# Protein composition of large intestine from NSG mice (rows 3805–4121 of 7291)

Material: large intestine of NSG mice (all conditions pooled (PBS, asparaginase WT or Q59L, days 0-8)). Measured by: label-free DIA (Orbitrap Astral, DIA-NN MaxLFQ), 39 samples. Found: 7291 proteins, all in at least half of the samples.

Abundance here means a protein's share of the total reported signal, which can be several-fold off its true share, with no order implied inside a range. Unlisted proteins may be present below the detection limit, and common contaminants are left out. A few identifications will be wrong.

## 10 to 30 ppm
• Abcb10 (ATP-binding cassette sub-family B member 10, mitochondrial)
• Abhd12 (Lysophosphatidylserine lipase ABHD12)
• Ablim2 (Actin-binding LIM protein 2)
• Adar (Double-stranded RNA-specific adenosine deaminase)
• Adnp (Activity-dependent neuroprotector homeobox protein)
• Akap7 (A-kinase anchor protein 7 isoform gamma)
• Akt1 (RAC-alpha serine/threonine-protein kinase)
• Ammecr1 (Nuclear protein AMMECR1)
• Anapc13 (Anaphase-promoting complex subunit 13)
• Angptl7 (Angiopoietin-related protein 7)
• Ankrd13a (Ankyrin repeat domain-containing protein 13A)
• Anxa8 (Annexin A8)
• Ap1s3 (AP-1 complex subunit sigma-3)
• Arhgef12 (Rho guanine nucleotide exchange factor 12)
• Arhgef17 (Rho guanine nucleotide exchange factor 17)
• Arsb (Arylsulfatase B)
• Atp11b (Phospholipid-transporting ATPase IF)
• Atp7a (Copper-transporting ATPase 1)
• Atp9a (Probable phospholipid-transporting ATPase IIA)
• Atxn2 (Ataxin-2)
• Bdh2 (Dehydrogenase/reductase SDR family member 6)
• Bicd2 (Protein bicaudal D homolog 2)
• Birc6 (Dual E2 ubiquitin-conjugating enzyme/E3 ubiquitin-protein ligase BIRC6)
• Bloc1s4 (Biogenesis of lysosome-related organelles complex 1 subunit 4)
• Bola3 (BolA-like protein 3)
• C1qb (Complement C1q subcomponent subunit B)
• C2cd4c (C2 calcium-dependent domain-containing protein 4C)
• Camk1d (Calcium/calmodulin-dependent protein kinase type 1D)
• Casd1 (N-acetylneuraminate (7)9-O-acetyltransferase)
• Cbl (E3 ubiquitin-protein ligase CBL)
• Ccdc25 (Coiled-coil domain-containing protein 25)
• Ccdc51 (Mitochondrial potassium channel)
• Ccdc90b (Coiled-coil domain-containing protein 90B, mitochondrial)
• Ccz1 (Vacuolar fusion protein CCZ1 homolog)
• Cd200 (OX-2 membrane glycoprotein)
• Cdc26 (Anaphase-promoting complex subunit CDC26)
• Cdh11 (Cadherin-11)
• Ceacam1 (Cell adhesion molecule CEACAM1)
• Cep170b (Centrosomal protein of 170 kDa protein B)
• Cetn2 (Centrin-2)
• Cfap20 (Cilia- and flagella-associated protein 20)
• Cggbp1 (CGG triplet repeat-binding protein 1)
• Churc1 (Protein Churchill)
• Ciao2a (Cytosolic iron-sulfur assembly component 2A)
• Cldnd1 (Claudin domain-containing protein 1)
• Cnnm3 (Metal transporter CNNM3)
• Cnot9 (CCR4-NOT transcription complex subunit 9)
• Cnpy3 (Protein canopy homolog 3)
• Col5a1 (Collagen alpha-1(V) chain)
• Commd4 (COMM domain-containing protein 4)
• Cox16 (Cytochrome c oxidase assembly protein COX16 homolog, mitochondrial)
• Cox19 (Cytochrome c oxidase assembly protein COX19)
• Cox20 (Cytochrome c oxidase assembly protein COX20, mitochondrial)
• Cpe (Carboxypeptidase E)
• Cpped1 (Serine/threonine-protein phosphatase CPPED1)
• Crabp1 (Cellular retinoic acid-binding protein 1)
• Creb1 (Cyclic AMP-responsive element-binding protein 1)
• Crot (Peroxisomal carnitine O-octanoyltransferase)
• Ctss (Cathepsin S)
• Cuedc1 (CUE domain-containing protein 1)
• Cwc15 (Spliceosome-associated protein CWC15 homolog)
• Cyba (Cytochrome b-245 light chain)
• Cyp2c68 (Cytochrome P450, family 2, subfamily c, polypeptide 68)
• Cyp4b1 (Cytochrome P450 4B1)
• D630039A03Rik (RIKEN cDNA D630039A03 gene)
• Dapk2 (Death-associated protein kinase 2)
• Dcaf5 (DDB1- and CUL4-associated factor 5)
• Ddx18 (ATP-dependent RNA helicase DDX18)
• Ddx50 (ATP-dependent RNA helicase DDX50)
• Dennd1a (DENN domain-containing protein 1A)
• Dennd2d (DENN domain-containing protein 2D)
• Dennd6a (Protein DENND6A)
• Denr (Density-regulated protein)
• Dhx36 (ATP-dependent DNA/RNA helicase DHX36)
• Dip2a (Disco-interacting protein 2 homolog A)
• Dnajc24 (DnaJ homolog subfamily C member 24)
• Dnm3 (Dynamin-3)
• Dohh (Deoxyhypusine hydroxylase)
• Dusp23 (Dual specificity protein phosphatase 23)
• Eef1a2 (Elongation factor 1-alpha 2)
• Eef2k (Eukaryotic elongation factor 2 kinase)
• Eif2b4 (Translation initiation factor eIF2B subunit delta)
• Elp1 (Elongator complex protein 1)
• Elp2 (Elongator complex protein 2)
• Emc7 (Endoplasmic reticulum membrane protein complex subunit 7)
• Epdr1 (Mammalian ependymin-related protein 1)
• Epn2 (Epsin-2)
• Exoc8 (Exocyst complex component 8)
• Fads2 (Acyl-CoA 6-desaturase)
• Farp2 (FERM, ARHGEF and pleckstrin domain-containing protein 2)
• Fblim1 (Filamin-binding LIM protein 1)
• Fcgrt (IgG receptor FcRn large subunit p51)
• Fgl2 (Fibroleukin)
• Fhod1 (FH1/FH2 domain-containing protein 1)
• Fkbp10 (Peptidyl-prolyl cis-trans isomerase FKBP10)
• Fmo1 (Flavin-containing monooxygenase 1)
• Fryl (FRY like transcription coactivator)
• Gabpa (GA-binding protein alpha chain)
• Gatad2a (Transcriptional repressor p66 alpha)
• Gbp7 (Guanylate-binding protein 7)
• Get4 (Golgi to ER traffic protein 4 homolog)
• Gfm2 (Ribosome-releasing factor 2, mitochondrial)
• Glcci1 (Glucocorticoid-induced transcript 1 protein)
• Glmp (Glycosylated lysosomal membrane protein)
• Gnl3 (Guanine nucleotide-binding protein-like 3)
• Golga1 (Golgin subfamily A member 1)
• Golt1b (Vesicle transport protein GOT1B)
• Gpc4 (Glypican-4)
• Grtp1 (Growth hormone-regulated TBC protein 1)
• Gsk3a (Glycogen synthase kinase-3 alpha)
• Gulp1 (PTB domain-containing engulfment adapter protein 1)
• H2-Q4 (Histocompatibility 2, Q region locus 4)
• Heg1 (Protein HEG homolog 1)
• Hip1r (Huntingtin-interacting protein 1-related protein)
• Hmcn2 (Hemicentin-2)
• Hpgd (15-hydroxyprostaglandin dehydrogenase [NAD(+)])
• Ica1 (Islet cell autoantigen 1)
• Ifi47 (GTP-binding protein)
• Igtp (Immunity-related GTPase family M protein 3)
• Iigp1 (Interferon-inducible GTPase 1)
• Inpp5j (Phosphatidylinositol 4,5-bisphosphate 5-phosphatase A)
• Inppl1 (Phosphatidylinositol 3,4,5-trisphosphate 5-phosphatase 2)
• Ints3 (Integrator complex subunit 3)
• Ipo4 (Importin-4)
• Ipo9 (Importin-9)
• Jam3 (Junctional adhesion molecule C)
• Kct2 (Keratinocyte-associated transmembrane protein 2)
• Kdelr1 (ER lumen protein-retaining receptor 1)
• Keap1 (Kelch-like ECH-associated protein 1)
• Kif11 (Kinesin-like protein KIF11)
• Klf5 (Krueppel-like factor 5)
• Kpna6 (Importin subunit alpha-7)
• Letmd1 (LETM1 domain-containing protein 1)
• Lig1 (DNA ligase 1)
• Lig3 (DNA ligase 3)
• Lratd2 (LRAT domain containing 1)
• Lrrc57 (Leucine-rich repeat-containing protein 57)
• Lsr (Lipolysis-stimulated lipoprotein receptor)
• Lyrm4 (LYR motif-containing protein 4)
• Lyve1 (Lymphatic vessel endothelial hyaluronic acid receptor 1)
• Mad1l1 (Mitotic spindle assembly checkpoint protein MAD1)
• Mad2l1 (Mitotic spindle assembly checkpoint protein MAD2A)
• Mark3 (MAP/microtubule affinity-regulating kinase 3)
• Max (Protein max)
• Mcmbp (Mini-chromosome maintenance complex-binding protein)
• Mcrip2 (MAPK regulated corepressor interacting protein 2)
• Mdn1 (Midasin)
• Meak7 (MTOR-associated protein MEAK7)
• Mep1b (Meprin A subunit beta)
• Mfn2 (Mitofusin-2)
• Mfsd10 (Major facilitator superfamily domain-containing protein 10)
• Mgat4a (Alpha-1,3-mannosyl-glycoprotein 4-beta-N-acetylglucosaminyltransferase A)
• Minpp1 (Multiple inositol polyphosphate phosphatase 1)
• Mipep (Mitochondrial intermediate peptidase)
• Mki67 (Proliferation marker protein Ki-67)
• Mmab (Corrinoid adenosyltransferase MMAB)
• Mphosph10 (U3 small nucleolar ribonucleoprotein protein MPP10)
• Mrpl20 (Large ribosomal subunit protein bL20m)
• Mrps10 (Small ribosomal subunit protein uS10m)
• Mrps21 (Small ribosomal subunit protein bS21m)
• Msh6 (DNA mismatch repair protein Msh6)
• Mtatp6 (ATP synthase F(0) complex subunit a)
• Mtif2 (Translation initiation factor IF-2, mitochondrial)
• Mtif3 (Translation initiation factor IF-3, mitochondrial)
• Mtpap (Poly(A) RNA polymerase, mitochondrial)
• Myo5c (Unconventional myosin-Va)
• Naaa (N-acylethanolamine-hydrolyzing acid amidase)
• Nbas (Neuroblastoma amplified sequence)
• Nelfe (Negative elongation factor E)
• Nes (Nestin)
• Nf1 (Neurofibromin)
• Nfkb1 (Nuclear factor NF-kappa-B p105 subunit)
• Nploc4 (Nuclear protein localization protein 4 homolog)
• Ntan1 (Protein N-terminal asparagine amidohydrolase)
• Nubp2 (Cytosolic Fe-S cluster assembly factor NUBP2)
• Nudt12 (NAD-capped RNA hydrolase NUDT12)
• Nup85 (Nuclear pore complex protein Nup85)
• Oas3 (2'-5'-oligoadenylate synthase 3)
• Opa3 (Optic atrophy 3 protein homolog)
• Oxld1 (Oxidoreductase-like domain-containing protein 1)
• P4ha1 (Prolyl 4-hydroxylase subunit alpha-1)
• Pacs2 (Phosphofurin acidic cluster sorting protein 2)
• Paf1 (RNA polymerase II-associated factor 1 homolog)
• Pak4 (Serine/threonine-protein kinase PAK 4)
• Pank4 (4'-phosphopantetheine phosphatase)
• Papola (Poly(A) polymerase alpha)
• Pard3 (Partitioning defective 3 homolog)
• Parl (Presenilin-associated rhomboid-like protein, mitochondrial)
• Pbld1 (Phenazine biosynthesis-like domain-containing protein 1)
• Pcdhga11 (Protocadherin gamma A11)
• Pcif1 (mRNA (2'-O-methyladenosine-N(6)-)-methyltransferase)
• Pcolce (Procollagen C-endopeptidase enhancer 1)
• Pdlim2 (PDZ and LIM domain protein 2)
• Pdpk1 (3-phosphoinositide-dependent protein kinase 1)
• Pdzd11 (PDZ domain-containing protein 11)
• Pelp1 (Proline-, glutamic acid- and leucine-rich protein 1)
• Pgap1 (GPI inositol-deacylase)
• Pgghg (Protein-glucosylgalactosylhydroxylysine glucosidase)
• Pggt1b (Geranylgeranyl transferase type-1 subunit beta)
• Phc2 (Polyhomeotic-like protein 2)
• Phkb (Phosphorylase b kinase regulatory subunit beta)
• Phldb2 (Pleckstrin homology-like domain family B member 2)
• Phyhd1 (Phytanoyl-CoA dioxygenase domain-containing protein 1)
• Plcg1 (1-phosphatidylinositol 4,5-bisphosphate phosphodiesterase gamma-1)
• Plekha2 (Pleckstrin homology domain-containing family A member 2)
• Podn (Podocan)
• Pofut2 (GDP-fucose protein O-fucosyltransferase 2)
• Pold2 (DNA polymerase delta subunit 2)
• Pold3 (DNA polymerase delta subunit 3)
• Polr1c (DNA-directed RNA polymerases I and III subunit RPAC1)
• Polr2l (DNA-directed RNA polymerases I, II, and III subunit RPABC5)
• Polr2m (DNA-directed RNA polymerase II subunit GRINL1A)
• Ppip5k2 (Inositol hexakisphosphate and diphosphoinositol-pentakisphosphate kinase 2)
• Ppp3cb (Serine/threonine-protein phosphatase 2B catalytic subunit beta isoform)
• Prmt3 (Protein arginine N-methyltransferase 3)
• Prxl2b (Prostamide/prostaglandin F synthase)
• Psmg4 (Proteasome assembly chaperone 4)
• Ptpn23 (Tyrosine-protein phosphatase non-receptor type 23)
• Ptprn2 (Receptor-type tyrosine-protein phosphatase N2)
• Pxn (Paxillin)
• Q9D937 (Uncharacterized protein C11orf98 homolog)
• Qtrt2 (Queuine tRNA-ribosyltransferase accessory subunit 2)
• Rab11fip1 (Rab11 family-interacting protein 1)
• Rab13 (Ras-related protein Rab-13)
• Rab3ip (Rab-3A-interacting protein)
• Rab8a (Ras-related protein Rab-8A)
• Rabep1 (Rab GTPase-binding effector protein 1)
• Rabl3 (Rab-like protein 3)
• Rabl6 (Rab-like protein 6)
• Rasa3 (Ras GTPase-activating protein 3)
• Rbbp5 (Retinoblastoma-binding protein 5)
• Rbbp6 (E3 ubiquitin-protein ligase RBBP6)
• Rbm34 (RNA-binding protein 34)
• Rbm5 (RNA-binding protein 5)
• Retsat (All-trans-retinol 13,14-reductase)
• Rfc2 (Replication factor C subunit 2)
• Rfc3 (Replication factor C subunit 3)
• Rfc5 (Replication factor C subunit 5)
• Ripk3 (Receptor-interacting serine/threonine-protein kinase 3)
• Rmc1 (Regulator of MON1-CCZ1 complex)
• Rpf1 (Ribosome production factor 1)
• Rpl37a (Large ribosomal subunit protein eL43)
• Rps19bp1 (Active regulator of SIRT1)
• Rsl1d1 (Ribosomal L1 domain-containing protein 1)
• Sars2 (Serine--tRNA ligase, mitochondrial)
• Sbno1 (Protein strawberry notch homolog 1)
• Scaf11 (SR-related CTD-associated factor 11)
• Sde2 (Splicing regulator SDE2)
• Sel1l (Protein sel-1 homolog 1)
• Sil1 (Nucleotide exchange factor SIL1)
• Slc12a8 (Solute carrier family 12 member 8)
• Slc1a4 (Neutral amino acid transporter A)
• Slc25a15 (Mitochondrial ornithine transporter 1)
• Slc30a6 (Zinc transporter 6)
• Slc30a9 (Proton-coupled zinc antiporter SLC30A9, mitochondrial)
• Smad1 (Mothers against decapentaplegic homolog 1)
• Smarca2 (SWI/SNF-related matrix-associated actin-dependent regulator of chromatin subfamily A member 2)
• Smarcc1 (SWI/SNF complex subunit SMARCC1)
• Smpd1 (Sphingomyelin phosphodiesterase)
• Snrpf (Small nuclear ribonucleoprotein F)
• Spag7 (Sperm-associated antigen 7)
• Spg7 (Mitochondrial inner membrane m-AAA protease component paraplegin)
• Sphk2 (Sphingosine kinase 2)
• Srrm1 (Serine/arginine repetitive matrix protein 1)
• Stag1 (Cohesin subunit SA-1)
• Stag2 (Cohesin subunit SA-2)
• Stard7 (StAR-related lipid transfer protein 7, mitochondrial)
• Stim2 (Stromal interaction molecule 2)
• Stk4 (Serine/threonine-protein kinase 4)
• Stx12 (Syntaxin-12)
• Stx18 (Syntaxin-18)
• Stx1b (Syntaxin-1B)
• Stx6 (Syntaxin-6)
• Tamm41 (Phosphatidate cytidylyltransferase, mitochondrial)
• Tbc1d8b (TBC1 domain family member 8B)
• Tbcel (Tubulin-specific chaperone cofactor E-like protein)
• Tcf25 (Ribosome quality control complex subunit TCF25)
• Tdrd7 (Tudor domain-containing protein 7)
• Tfip11 (Tuftelin-interacting protein 11)
• Thbs3 (Thrombospondin-3)
• Thoc7 (THO complex subunit 7 homolog)
• Tle3 (Transducin-like enhancer protein 3)
• Tlr3 (Toll-like receptor 3)
• Tmem30b (Cell cycle control protein 50B)
• Tmem41b (Transmembrane protein 41B)
• Tmem45b (Transmembrane protein 45B)
• Tmem62 (Transmembrane protein 62)
• Tom1l1 (TOM1-like protein 1)
• Trappc12 (Trafficking protein particle complex subunit 12)
• Trappc9 (Trafficking protein particle complex subunit 9)
• Trmt6 (tRNA (adenine(58)-N(1))-methyltransferase non-catalytic subunit TRM6)
• Tsr1 (Pre-rRNA-processing protein TSR1 homolog)
• Ttpa (Alpha-tocopherol transfer protein)
• Tuft1 (Tuftelin)
• Txnl4a (Thioredoxin-like protein 4A)
• Tyw1 (S-adenosyl-L-methionine-dependent tRNA 4-demethylwyosine synthase TYW1)
• Ubac2 (Ubiquitin-associated domain-containing protein 2)
• Ube2b (Ubiquitin-conjugating enzyme E2 B)
• Ubp1 (Upstream-binding protein 1)
• Uprt (Uracil phosphoribosyltransferase homolog)
• Urah (5-hydroxyisourate hydrolase)
• Vamp3 (Vesicle-associated membrane protein 3)
• Vps13a (Intermembrane lipid transfer protein VPS13A)
• Vps4a (Vacuolar protein sorting-associated protein 4A)
• Vps50 (Syndetin)
• Vps52 (Vacuolar protein sorting-associated protein 52 homolog)
• Vti1a (Vesicle transport through interaction with t-SNAREs homolog 1A)
• Wars2 (Tryptophan--tRNA ligase, mitochondrial)
• Wdr18 (WD repeat-containing protein 18)
• Wdr37 (WD repeat-containing protein 37)
• Wdr4 (tRNA (guanine-N(7)-)-methyltransferase non-catalytic subunit WDR4)
• Wwp2 (NEDD4-like E3 ubiquitin-protein ligase WWP2)
• Xpo5 (Exportin-5)
• Xpot (Exportin-T)
• Xrn1 (5'-3' exoribonuclease 1)
• Ythdf1 (YTH domain-containing family protein 1)
• Zmpste24 (CAAX prenyl protease 1 homolog)